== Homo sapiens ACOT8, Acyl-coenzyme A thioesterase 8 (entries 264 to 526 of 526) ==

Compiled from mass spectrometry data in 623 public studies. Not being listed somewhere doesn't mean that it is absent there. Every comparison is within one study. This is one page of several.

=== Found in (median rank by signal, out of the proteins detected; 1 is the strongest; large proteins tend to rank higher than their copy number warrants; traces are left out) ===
- Caco-2 cells	no. 3100 of 5200 (3 studies, 2400 to 3500)
- differentiated neural progenitor cells	no. 3400 of 5900 (1 study)
- MDA-MB-468 cells	no. 3600 of 6700 (3 studies, 3300 to 4000)
- pericytes	no. 3500 of 6500 (1 study)
- hippocampus	no. 2800 of 4200 (3 studies, 2300 to 2900)
- MOLM-13 cells	no. 3400 of 5800 (3 studies, 1200 to 3900)
- endothelial colony forming cells	no. 4000 of 8300 (1 study)
- HFFF2 cells (Homo sapiens with Human betaherpesvirus 5)	no. 3600 of 6800 (1 study)
- Mono-Mac-6 cells	no. 3400 of 6000 (1 study)
- cancer-associated fibroblasts	no. 3600 of 6700 (2 studies, 2800 to 4500)
- HPAC cells	no. 3500 of 6100 (1 study)
- MRC-5 cells	no. 3400 of 5900 (1 study)
- NCI-H1975 cells	no. 3900 of 7900 (1 study)
- left ventricle	no. 3600 of 6700 (2 studies, 2800 to 4400)
- CaOV3 cells	no. 3200 of 5000 (1 study)
- MOLT-4 cells	no. 3200 of 5000 (1 study)
- K029A cells	no. 3600 of 6600 (1 study)
- A549 cells	no. 3900 of 7700 (10 studies, middle half 2700 to 4600)
- cultured breast cell line	no. 3800 of 6900 (1 study)
- umbilical vein endothelial cells	no. 3500 of 5900 (3 studies, 2200 to 4300)
- 293T cells	no. 3900 of 7600 (1 study)
- MRC-5 cells (Homo sapiens with Simian adenovirus Y25 with Severe acute respiratory syndrome coronavirus 2)	no. 3500 of 5900 (1 study)
- embryoid bodies	no. 4400 of 9500 (1 study)
- HUVEC	no. 4200 of 8500 (3 studies, 2800 to 4200)
- PNT1A cells	no. 3300 of 5300 (1 study)
- Hep3B2.1-7 cells	no. 3700 of 6600 (1 study)
- ML-2 cells	no. 3500 of 5800 (1 study)
- lung	no. 4500 of 9800 (2 studies, 3900 to 5200)
- 293T cells (Homo sapiens with Severe acute respiratory syndrome coronavirus 2)	no. 4000 of 7600 (1 study)
- kidney endothelial cells	no. 4300 of 8500 (1 study)
- transplanted colon organoids	no. 3800 of 6700 (1 study)
- iPSC-derived neural cells	no. 4200 of 8300 (1 study)
- AGS cells	no. 3400 of 5300 (3 studies, 2800 to 3400)
- colorectal adenoma	no. 3400 of 5200 (2 studies, 3200 to 3500)
- heart left ventricle	no. 3800 of 6800 (2 studies, 3500 to 4200)
- HFF-1 cells (Homo sapiens with Human betaherpesvirus 5)	no. 3300 of 5100 (1 study)
- lung endothelial cells	no. 4300 of 8500 (1 study)
- neural stem cells	no. 4300 of 8400 (2 studies, 3300 to 5300)
- HFF-1 cells	no. 3400 of 5400 (3 studies, 2200 to 3500)
- ovarian tumor	no. 4300 of 8100 (2 studies, 3900 to 4600)
- HEK293 Flp-In cells	no. 4300 of 8400 (1 study)
- OCI-AML2 cells	no. 3400 of 5200 (2 studies, 3000 to 3800)
- iPSC-derived astrocytes (Homo sapiens with JC polyomavirus)	no. 4100 of 7600 (1 study)
- LS174T cells	no. 3700 of 6000 (1 study)
- medulloblastoma	no. 4200 of 7700 (2 studies, 3700 to 4700)
- bronchoalveolar lavage fluid	no. 3200 of 4600 (1 study)
- SNU-C5 cells (Homo sapiens with Escherichia coli)	no. 4500 of 9100 (1 study)
- SEM cells	no. 4300 of 8100 (1 study)
- U937 cells	no. 3800 of 6400 (3 studies, 2100 to 4200)
- myocardium	no. 3700 of 6000 (1 study)
- U1 cells (Homo sapiens with Human immunodeficiency virus 1)	no. 3800 of 6400 (1 study)
- NCI-H2030 cells	no. 3800 of 6500 (2 studies, 3400 to 4300)
- frontal cortex	no. 3500 of 5300 (2 studies, 2300 to 4700)
- MD55A3 cells	no. 4200 of 7700 (1 study)
- interventricular septum	no. 3600 of 5400 (1 study)
- DAOY cells	no. 3700 of 5900 (2 studies, 3300 to 4100)
- SNU-C5 cells	no. 4300 of 8000 (1 study)
- pelvis	no. 3600 of 5400 (1 study)
- HFFF-TERT fibroblasts (Homo sapiens with Human betaherpesvirus 5)	no. 4100 of 7000 (2 studies, 4000 to 4100)
- HAP1 cells	no. 4200 of 7400 (6 studies, 3200 to 5000)
- EGI-1 cells	no. 3700 of 5800 (1 study)
- brain endothelial cells	no. 4500 of 8500 (1 study)
- ARPE-19 cells	no. 4400 of 8300 (1 study)
- hTERT RPE-1 cells	no. 3800 of 6100 (2 studies, 2500 to 5100)
- BLM cells	no. 4300 of 7700 (1 study)
- patient-derived tumoroids	no. 4000 of 6600 (1 study)
- pericytes (Homo sapiens with Human immunodeficiency virus 1 with Severe acute respiratory syndrome coronavirus 2)	no. 4000 of 6500 (1 study)
- LS180 cells	no. 5100 of 11000 (1 study)
- K562 cells	no. 4200 of 7500 (11 studies, middle half 3900 to 4700)
- kidney cortex	no. 3900 of 6200 (1 study)
- pericytes (Homo sapiens with Severe acute respiratory syndrome coronavirus 2)	no. 4000 of 6500 (1 study)
- kidney tubular epithelial cells	no. 4700 of 9200 (1 study)
- OVCAR-8 cells	no. 4000 of 6600 (1 study)
- iPSC-derived microglia	no. 4000 of 6700 (2 studies, 3700 to 4400)
- colorectal cancer organoids	no. 3900 of 6300 (2 studies, 3700 to 4100)
- H460 cells	no. 4000 of 6500 (1 study)
- PLB-985 cells	no. 3800 of 5900 (1 study)
- SW1990 cells	no. 4200 of 7000 (1 study)
- mesangial cells	no. 4100 of 6800 (1 study)
- microglia	no. 4300 of 7200 (1 study)
- Ewing sarcoma cells	no. 4300 of 7300 (1 study)
- iPSC-derived cardiac cells	no. 4200 of 6800 (1 study)
- lung tumor	no. 4200 of 6800 (2 studies, 3600 to 4800)
- ME-1 cells	no. 3900 of 5800 (1 study)
- pancreas	no. 4100 of 6400 (1 study)
- bone marrow mesenchymal stromal cells	no. 3900 of 5800 (1 study)
- cholangiocytes	no. 4400 of 7500 (1 study)
- Ramos cells	no. 4200 of 6700 (2 studies, 4000 to 4400)
- OV81.2 cells	no. 4400 of 7200 (1 study)
- PANC-1 cells	no. 4700 of 8200 (2 studies)
- A2780 cells	no. 4400 of 7300 (1 study)
- U2OS cells	no. 4600 of 8000 (4 studies, 4100 to 4900)
- breast	no. 4000 of 5900 (1 study)
- medulloblastoma tumor	no. 4700 of 8300 (1 study)
- CD34+ hematopoietic stem/progenitor cells	no. 4400 of 7000 (1 study)
- mesenchymal stem cells	no. 4100 of 6300 (3 studies, 1600 to 5000)
- QBI-293 cells	no. 4400 of 7000 (1 study)
- HCCLM3 cells	no. 4000 of 5800 (1 study)
- vertebra	no. 4000 of 5700 (1 study)
- iPSC-derived retinal pigment epithelium	no. 4600 of 7600 (1 study)
- lentoid bodies	no. 4900 of 8700 (1 study)
- SK-MEL-2 cells	no. 4300 of 6600 (1 study)
- exocrine pancreas	no. 4500 of 6700 (1 study)
- VL-17A cells	no. 4300 of 6100 (1 study)
- hippocampal graft (Homo sapiens with Mus musculus)	no. 4800 of 7600 (1 study)
- osteosarcoma cells	no. 4600 of 7100 (1 study)
- LPS141 cells	no. 5000 of 8200 (1 study)
- THP-1 macrophages (Homo sapiens with Vaccinia virus)	no. 4600 of 7200 (1 study)
- liver sinusoidal endothelial cells	no. 4600 of 6800 (1 study)
- HFFF-TERT fibroblasts (Homo sapiens with Vaccinia virus)	no. 4700 of 7200 (1 study)
- mobilized peripheral blood CD34+ cells	no. 5000 of 8300 (1 study)
- A549-hACE2 cells	no. 4600 of 6700 (1 study)
- osteoblasts	no. 4700 of 7100 (1 study)
- Merkel cell carcinoma xenograft tumor (Homo sapiens with Mus musculus)	no. 5800 of 11000 (1 study)
- A549-hACE2 cells (Homo sapiens with Severe acute respiratory syndrome coronavirus 2)	no. 4600 of 6700 (1 study)
- foreskin fibroblasts	no. 5300 of 9000 (1 study)
- HFFF-TERT fibroblasts	no. 4800 of 7000 (1 study)
- NALM-6 cells	no. 5200 of 8100 (1 study)
- OCI-Ly1 cells	no. 5100 of 7900 (1 study)
- WM239A cells	no. 4900 of 7200 (1 study)
- placenta barrier model	no. 5000 of 7200 (1 study)
- bone marrow mesenchymal stem cells	no. 4900 of 7100 (1 study)
- HT-1080 cells	no. 5300 of 8200 (3 studies, 3400 to 5600)
- HCT116 cells	no. 5400 of 8300 (7 studies, 3700 to 6400)
- SK-MEL-147 cells	no. 5300 of 8000 (1 study)

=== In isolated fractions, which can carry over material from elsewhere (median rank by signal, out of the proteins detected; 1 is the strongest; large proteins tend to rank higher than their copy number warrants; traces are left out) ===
- cerebral cortex, sarkosyl-insoluble fraction	no. 39 of 1800 (1 study)
- angular gyrus, sarkosyl-insoluble fraction	no. 580 of 7500 (1 study)
- frontal cortex, sarkosyl-insoluble fraction	no. 350 of 2100 (1 study)
- IMR-90 cells, insoluble fraction	no. 940 of 7300 (1 study)
- glioblastoma cells, mitochondria-associated membranes	no. 1100 of 7500 (1 study)
- N/TERT keratinocytes, cell surface	no. 680 of 2800 (1 study)
- retinal pigment epithelium, mitochondria-enriched fraction	no. 950 of 4100 (1 study)
- HEK293F cells, microsomes	no. 1000 of 3500 (1 study)
- MDA-MB-231 cells, membranes	no. 1200 of 4300 (1 study)
- engineered vascular tissue, ECM-enriched extract (guanidine)	no. 1600 of 7800 (1 study)

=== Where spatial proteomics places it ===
- peroxisome	U2OS cells, Flp-In 293 cells, MRC-5 cells, fibroblasts, liver, HEK293 cells, SGBS adipocytes, THP-1 cells, iNeurons, iPSC-CMs, CFBE41o- cells

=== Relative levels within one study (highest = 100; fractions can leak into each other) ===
- SK-BR-3 cells 100, HCC1569 cells 61, HCC1937 cells 60, HCC70 cells 57, down to HCC1187 cells 36
- HCC1419 cells 100, T47D cells 60, BT-20 cells 55, MDA-MB-157 cells 48, down to CAL-51 cells 23
- HL-60 cells 100, Mono-Mac-6 cells 63, ML-2 cells 62, MM1 cells 57, down to KG-1a cells 10
- SK-MEL-3 cells 100, G-361 cells 46, A375 cells 42, RPMI-7951 cells 31, down to SK-MEL-1 cells 9
- SU.86.86 cells 100, TT cells 99, COR-L24 cells 76, KYSE-270 cells 34
- SK-BR-3 cells membranes 100, PNT2 cells membranes 16
- CAL-33 cells 100, Jurkat cells 99, SK-N-AS cells 50, HEK293T cells 38
- SNU-387 cells 100, HuH-6 cells 49, HLF cells 44, HepG2 cells 40, down to HuH-1 cells 20
- MCF7 cells 100, NCI-H1975 cells 81, SK-MEL-2 cells 76, Jurkat cells 69, down to SK-MEL-147 cells 35
- AsPC-1 cells 100, HPAC cells 73, SW1990 cells 48, PANC-1 cells 28, down to MIA PaCa-2 cells 21
- GAMG cells 100, Jurkat cells 81, K562 cells 49, HepG2 cells 44, down to U2OS cells 10
- SNU-387 cells 100, PH5CH-LTm cells 51, Huh-6 cells 49, PH5CM-LTb1 cells 49, down to HuH-1 cells 20
- GIN31 cells membranes 100, GIN8 cells membranes 60, GIN28 cells membranes 51, astrocytes membranes 43
- KURAMOCHI cells 100, NIH:OVCAR-3 cells 57, OVSAHO cells 51, CaOV3 cells 37, down to SK-OV-3 cells 21
- MOLM-16 cells 100, NOMO-1 cells 81, K562 cells 25
- fractions of HEK293T cells: SEC61b-positive ER membrane vesicles 100, microsomes 68, whole 33
- fractions of MDA-MB-231 cells: motile vesicles 100, blebbisomes 40, large extracellular vesicles 25, small extracellular vesicles 6

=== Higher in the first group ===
- gefitinib (48 h) vs untreated, both with control siRNA, in human A431 epidermoid carcinoma cells: 1.4× (n=3)
- dexamethasone (1 µM, 48 h) vs untreated, in human A549 lung adenocarcinoma cells: 2× (n=4)
- adrenocortical tumour vs normal adrenal tissue, in adrenal gland tissue from children: 2.5× (n=32)
- EBV infection (28 days) vs uninfected, in primary B cells isolated from human peripheral blood and cultured: 1.5× (n=3)
- 96 h after BCR stimulation vs before stimulation, in primary chronic lymphocytic leukemia B cells from peripheral blood of patients, cultured ex vivo: quantified only in 96 h (n=6)
- 14 days of differentiation (PBS) vs undifferentiated, in human neural stem cells differentiated in culture for 14 days vs human neural stem cells in culture: 1.5× (n=3)
- doxycycline-induced EWSR1-FLI1 knockdown vs untreated, in human EW-1 Ewing sarcoma cells with doxycycline-inducible EWSR1-FLI1 shRNA: 2.1× (n=3)
- neoplastic parenchyma vs histologically healthy acinar parenchyma, in microdissected parenchymal regions of pancreas from pancreatic ductal adenocarcinoma patients: 4.4× (n=9)
- invasive carcinoma vs FOXJ1-negative epithelium, in laser-microdissected epithelial cells from human fallopian tube lesions and high-grade serous carcinoma: 1.8× (n=6)
- HSV-1 infection 72 h vs 0 h, in human gingival fibroblasts cultured in vitro: 1.6× (n=3)
- NDUFB10 knockout vs wild type, in human HEK293T cells: 1.6× (n=3)
- PSTK knockout vs wild type, in human HT-1080 cells: 2.2× (n=5)
- PSTK knockout vs wild type, both treated with BSO, in human HT-1080 cells: 1.9× (n=5)
- PHD2 and GSTP1 double knockout vs control, in human HT29 colorectal cancer cells: 2.1× (n=3)
- ionizing radiation-induced senescence vs proliferating cells, in human hTERT RPE-1 retinal pigment epithelial cells: 2× (n=4)
- MERS-CoV infection (24 h) vs mock, in human Huh7 hepatoma cells: 1.3× (n=3)
- Inflachromene (5 days) vs untreated, in proliferative early-passage human IMR90 lung fibroblasts: 2.1× (n=3)
- induced hepatocytes vs iPSCs, both control, in induced hepatocytes differentiated from human iPSCs in culture vs human induced pluripotent stem cells: 1.5× (n=5)
- FAM134A/B/C triple knockout vs wild type, in day-12 induced neurons derived from human H9 embryonic stem cells: 1.4× (n=3)
- FAM134A/B/C, TEX264 and CCPG1 quintuple knockout vs wild type, in day-12 induced neurons derived from human H9 embryonic stem cells: 2× (n=3)
- CCPG1 loss added to FAM134A/B/C and TEX264 quadruple knockout (quintuple vs quadruple knockout), in day-12 induced neurons derived from human H9 embryonic stem cells: 1.5× (n=3)
- ATG12 knockout vs wild type, in day-12 induced neurons derived from human H9 embryonic stem cells: 1.5× (n=3)
- ATG12 knockout vs wild type, in human H9 embryonic stem cell-derived induced neurons at day 20 of differentiation: 1.4× (n=4)
- day 60 vs day 5 of maturation, wild type, in human iPSC-derived cardiomyocytes: 32× (n=3)
- day 7 of neuronal differentiation vs undifferentiated iPSCs, in human KOLF2.1J iPSCs differentiated into neurons in culture: 1.5× (n=5)
- day 10 of neuronal differentiation vs undifferentiated iPSCs, in human KOLF2.1J iPSCs differentiated into neurons in culture: 1.6× (n=5)
- day 14 of neuronal differentiation vs undifferentiated iPSCs, in human KOLF2.1J iPSCs differentiated into neurons in culture: 1.6× (n=5)
- day 21 of neuronal differentiation vs undifferentiated iPSCs, in human KOLF2.1J iPSCs differentiated into neurons in culture: 1.9× (n=5)
- day 28 of neuronal differentiation vs undifferentiated iPSCs, in human KOLF2.1J iPSCs differentiated into neurons in culture: 2.2× (n=5)
- day 5 vs day 0 of doxycycline-induced NGN3 differentiation, in human NGN3-inducible iPSC-derived neurons (NGN3m line) differentiated in culture: quantified only in Day 5 (n=3)
- day 5 vs day 3 of doxycycline-induced NGN3 differentiation, in human NGN3-inducible iPSC-derived neurons (NGN3m line) differentiated in culture: quantified only in Day 5 (n=3)
- day 4 of differentiation vs day 0 iPSCs, in human Ff-I01 iPSCs differentiated into hepatocyte-like cells in 2D culture: 1.8× (n=2)
- day 7 of differentiation vs day 0 iPSCs, in human Ff-I01 iPSCs differentiated into hepatocyte-like cells in 2D culture: 2.7× (n=3)
- day 13 of differentiation vs day 0 iPSCs, in human Ff-I01 iPSCs differentiated into hepatocyte-like cells in 2D culture: 2.2× (n=3)
- day 17 of differentiation vs day 0 iPSCs, in human Ff-I01 iPSCs differentiated into hepatocyte-like cells in 2D culture: 5.3× (n=2)
- day 21 of differentiation vs day 0 iPSCs, in human Ff-I01 iPSCs differentiated into hepatocyte-like cells in 2D culture: 5× (n=3)
- apical-out suspension culture vs Matrigel culture, both in differentiation medium for 6 days, in human jejunal enteroids derived from adult stem cells: 1.7× (n=4)
- activation for 6 h vs unstimulated, in human Jurkat T cells: 1.6× (n=3)
- activation for 18 h vs unstimulated, in human Jurkat T cells: 1.8× (n=3)
- CDS2 knockout vs control sgRNA, in human K562 leukemia cells: 1.6× (n=4)
- ATP6V1E1 knockdown vs non-targeting control, in lysosomes isolated by Lyso-IP from human K562 CRISPRi cells (total lysosomal extract): 1.4× (n=3)
- hepatocellular carcinoma tumor vs adjacent non-tumor tissue, in liver tissue from patients with hepatocellular carcinoma: 1.9× (n=124)
- hepatocellular carcinoma vs intrahepatic cholangiocarcinoma on normal liver, in fresh-frozen tumour tissue from patients with liver or bile duct cancers: 3× (n=6)
- hepatocellular carcinoma tumor vs adjacent non-tumorous liver, in immune cell-depleted cell pellets (tumor, hepatocyte and stromal cells) from liver tissue of patients with hepatocellular carcinoma: 4.8× (n=29)
- 10 nM R1881 vs ethanol vehicle, in human LNCaP cells grown in charcoal-stripped serum medium: 1.5× (n=3)
- compound T (48 h) vs DMSO, in human LNCaP cells: 1.6× (n=3)
- day 15 of differentiation vs day 0, wild type, in human LUHMES cells differentiated towards neurons in culture: 3.2× (n=3)
- STARD7 shRNA knockdown vs control shRNA, in human MCF7 breast cancer cells: 1.8× (n=3)
- 3T3-L1A-derived extracellular vesicles (2 µg/ml, 48 h) vs untreated, in human MCF-7 breast cancer cells: 1.6× (n=9)
- long-term estrogen-deprived (LTED) cells in their own estrogen-free medium vs parental cells in normal medium, in human MCF7 breast cancer cells: 1.9× (n=3)
- long-term estrogen deprivation vs parental regular medium, in human MCF7 breast cancer cells: 2.1× (n=3)
- palbociclib (7 days) vs DMSO, in serum-containing medium, in human MDA-MB-231 breast cancer cells: 1.4× (n=2)
- radioresistant vs parental (radiosensitive), in human MDA-MB-231 triple-negative breast cancer cells: 1.8× (n=3)
- RMC-7977 (168 h) vs DMSO, in human PANC-1 pancreatic cancer cells: 1.7× (n=3)
- day 59 duct-like organoids vs day 13 pancreatic progenitors, in pancreatic cells differentiated in vitro from human embryonic stem cell line HUES8: 1.5× (n=3)
- 5 uM brequinar (7 days) vs DMSO, in human PaTu-8902 pancreatic cancer cells: 1.6× (n=3)
- compound T (48 h) vs DMSO, in human PC3 cells: 1.6× (n=3)
- day 3 vs day 0 of neuronal induction, 2D culture, in human ReNcell neural stem cells differentiated into neurons: 2.3× (n=2)
- day 8 vs day 0 of neuronal induction, 2D culture, in human ReNcell neural stem cells differentiated into neurons: 3.2× (n=2)
- day 18 vs day 0 of neuronal induction, 2D culture, in human ReNcell neural stem cells differentiated into neurons: 2.6× (n=2)
- day 3 vs day 0 of neuronal induction, 3D culture, in human ReNcell neural stem cells differentiated into neurons: 1.9× (n=2); this study has 2 more such comparisons
- differentiation for 10 days vs undifferentiated, wild type, in human SH-SY5Y neuroblastoma cells: 2.4× (n=3)
- 20 nm ammonium gold nanoparticles (15 µg/mL, 24 h) vs untreated, in undifferentiated human THP-1 monocytic cells: 1.7× (n=3)
- MVA infection (4 h) vs mock-infected (4 h), in PMA-differentiated human THP-1 macrophages: 1.4× (n=2)
- MVA infection (12 h) vs mock-infected (12 h), in PMA-differentiated human THP-1 macrophages: 1.7× (n=2)
- MVA infection with cytosine arabinoside (12 h) vs mock-infected (12 h), in PMA-differentiated human THP-1 macrophages: 1.7× (n=2)
- PMA-differentiated M0 macrophages vs undifferentiated THP-1 monocytes, in PMA-differentiated human THP-1 macrophages vs human THP-1 cells: 2.3× (n=3)
- temozolomide for 6 days vs untreated, in human U251 glioblastoma cells under continuous temozolomide treatment: 1.7× (n=5)

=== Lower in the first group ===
- 22Rv1 prostate cancer cells vs benign RWPE-1 cells, both in MEM, in human 22Rv1 prostate cancer cells vs human RWPE-1 benign prostate epithelial cells: 1.9× (n=3)
- ITM2B knockdown vs control, in migrasomes purified from human 786-O renal carcinoma cells: 1.9× (n=3)
- 3D culture vs 2D culture, in human C3A hepatocellular carcinoma cells: 1.6× (n=3)
- embryoid body differentiation vs undifferentiated stem cells, in embryoid bodies differentiated from human HS980 embryonic stem cells vs human HS980 embryonic stem cells: 1.3× (n=3)
- COX6B1 knockout vs wild type, in human HEK293 cells: 1.6× (n=3)
- iPSC 201B7 vs parental dermal fibroblasts, in human induced pluripotent stem cells 201B7 vs human dermal fibroblasts HDF1388 in culture: 1.5× (n=3)
- chronic BRAF-inhibitor resistant vs parental, both DMSO-treated, in human K029A melanoma cells: 1.4× (n=3)
- LNCaP prostate cancer cells vs benign RWPE-1 cells, both in MEM, in human LNCaP prostate cancer cells vs human RWPE-1 benign prostate epithelial cells: 2.1× (n=3)
- palbociclib alone (enlarged) vs palbociclib plus Torin1 for 6 days, in human RPE1 cells arrested in G1 with palbociclib: 1.6× (n=3)

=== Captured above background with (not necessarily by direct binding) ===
- ADAR1 p150 EAA mutant bait vs GFP control bait, no interferon, in tagged-bait pull-downs from human Flp-In T-REx 293 cells: 2.2× (n=3)
- wild-type envelope pull-down vs control pull-down, in anti-FLAG pull-downs from human HaCaT keratinocytes expressing FLAG-tagged dengue virus envelope protein: 4.1× (n=3)
- E273T envelope pull-down vs control pull-down, in anti-FLAG pull-downs from human HaCaT keratinocytes expressing FLAG-tagged dengue virus envelope protein: 5.3× (n=3)
- EGFP-MAST1 truncation mast27 pull-down vs EGFP alone, in GFP-Trap pull-downs from human HEK293 cells overexpressing EGFP-tagged constructs: 78× (n=3)
- EGFP-MAST1 truncation mast116 pull-down vs EGFP alone, in GFP-Trap pull-downs from human HEK293 cells overexpressing EGFP-tagged constructs: 100× (n=3)
- EGFP-MAST1 truncation mast168 pull-down vs EGFP alone, in GFP-Trap pull-downs from human HEK293 cells overexpressing EGFP-tagged constructs: 140× (n=3)
- GlcNAz labeling vs no GlcNAz, in GlcNAz click-chemistry pull-downs from human HEK293T cells: 4.8× (n=3)
- Halo-SAP25 del110-119 pull-down vs Halo alone, in Halo-tag affinity purifications from transiently transfected human 293T cells: quantified only in SAP25 del110-119 (n=3)
- Halo-SAP25 del21-40 pull-down vs Halo alone, in Halo-tag affinity purifications from transiently transfected human 293T cells: quantified only in SAP25 del21-40 (n=3)
- Halo-SAP25 LL149-150AA pull-down vs Halo alone, in Halo-tag affinity purifications from transiently transfected human 293T cells: quantified only in SAP25 LL149-150AA (n=3)
- FLAG-SCRIB pull-down vs control pull-down, in anti-FLAG pull-downs from human HEK293T cells: 330× (n=9)
- HA-NS1 (F103/M106, G184) pull-down vs untransfected control, in anti-HA pull-downs from human HEK293T cells: quantified only in NS1 FM/G (n=4)
- Af1521 beads vs empty beads, with wild-type PARP14 expressed, in Af1521 macrodomain pull-downs from human HEK293T cells expressing YFP-PARP14 vs empty control-bead pull-downs from human HEK293T cells expressing YFP-PARP14: quantified only in WT Af1521 (n=5, technical repeats)
- Flag-p62 pull-down vs empty vector pull-down, in anti-Flag pull-downs from human HEK293T cells: quantified only in Flag-p62 (n=3)
- ER-tag anti-HA IP vs control-tag IP, in human HEK293T cells expressing EMC3-mScarlet epitope-tag constructs: quantified only in ER IP (n=3)
- TRIM24 pull-down vs IgG, in RIME pull-downs from human MCF-7 cells: quantified only in MCF-7 TRIM24 (n=4)
- Flag-UBL3 pull-down vs Flag empty vector, in anti-FLAG pull-downs from human MDA-MB-231 cells: 7× (n=3)

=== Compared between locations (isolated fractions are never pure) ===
- late vs early endosomes, infected without amphotericin B, in Homo sapiens A549 cells: 1.6× lower (n=3)
- density fraction 4 (endo-lysosomal-enriched EVs) vs fraction 1 (plasma membrane-enriched EVs), in extracellular vesicles isolated by density gradient from postmortem brain tissue of individuals with Alzheimer's disease: 6.2× higher (n=8)
- density fraction 7 (mitochondria-enriched EVs) vs fraction 4 (endo-lysosomal-enriched EVs), in extracellular vesicles isolated by density gradient from postmortem brain tissue of individuals with Alzheimer's disease: 4× higher (n=8)
- density fraction 8 vs fraction 1, in extracellular vesicles isolated by density gradient from postmortem brain tissue of individuals with Alzheimer's disease: 18× higher (n=5)
- nucleus vs cytosol, resting cells, in Homo sapiens CD4+ T cells: 2.4× higher (n=3)
- FOXJ1-positive vs FOXJ1-negative epithelium, in laser-microdissected epithelial cells from human fallopian tube lesions and high-grade serous carcinoma: 1.7× higher (n=25)
- foreskin fibroblasts vs HS980 embryonic stem cells, in Homo sapiens: 1.3× lower (n=3)
- microsomes vs cell lysate, in human HEK293T cells expressing cleavable epitope-tagged SEC61b: 1.8× higher (n=3)
- KURAMOCHI vs OVSAHO cells, in Homo sapiens: 1.9× higher (n=6)
- KURAMOCHI vs NIHOVCAR3 cells, in Homo sapiens: 1.7× higher (n=6)
- KURAMOCHI vs CAOV3 cells, in Homo sapiens: 2.7× higher (n=6)
- CD44-negative GLAST-negative oligodendrocyte-like cells vs CD44-positive GLAST-positive astrocyte-like cells, in sorted cells of the IDH1-mutant astrocytoma-derived line LGG275 after growth factor withdrawal: 2× lower (n=3)
- liver sinusoidal endothelial cells vs hepatocytes, in Homo sapiens: 6× lower (n=3)
- MoVes vs small EVs, in extracellular vesicles from human MDA-MB-231 breast cancer cells: 18× higher (n=3)

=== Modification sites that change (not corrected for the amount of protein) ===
- K169 acetylation (O14734): HDAC2 knockout with catalytically inactive HDAC2 vs wild type, in human HAP1 cells: 2× higher (n=3)
- K169 acetylation (O14734): HDAC3 knockout with catalytically inactive HDAC3 vs wild type, in human HAP1 cells: 1.7× higher (n=3)